**mscL Large-conductance mechanosensitive channel, Pseudomonas putida [Q88E23]**

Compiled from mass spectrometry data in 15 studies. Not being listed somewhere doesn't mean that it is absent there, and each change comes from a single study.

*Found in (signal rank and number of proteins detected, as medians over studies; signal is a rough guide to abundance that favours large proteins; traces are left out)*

cultured cells  #840 of 1900 (14 studies, middle half 730 to 1000)

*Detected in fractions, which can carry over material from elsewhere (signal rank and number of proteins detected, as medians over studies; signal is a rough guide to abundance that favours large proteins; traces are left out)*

cultured cells, membranes  #290 of 2400 (1 study)

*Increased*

cells of engineered Pseudomonas putida KT2440 strains; high sugar mixture vs glucose minimal medium, evolved strain LSM1: 4.4x (n=4)
Pseudomonas putida KT2440 CRISPRi strains engineered for isoprenol production; CRISPRi PP_0813+PP_0814+PP_0815 vs control strain: 1.7x (n=3)
Pseudomonas putida KT2440 CRISPRi strains engineered for isoprenol production; CRISPRi PP_0814+PP_0815+PP_1506 vs control strain: 1.6x (n=3)

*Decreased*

engineered Pseudomonas putida KT2440 strain 2162 cells; gacA deletion vs parent strain: 2.4x (n=4)
genome-reduced Pseudomonas putida KT2440 SEM1.4 cells grown on acetate minimal medium; gacA E197K and fabB L77P double mutant vs parental strain, both grown in 100 mM acetate: 1.8x (n=4)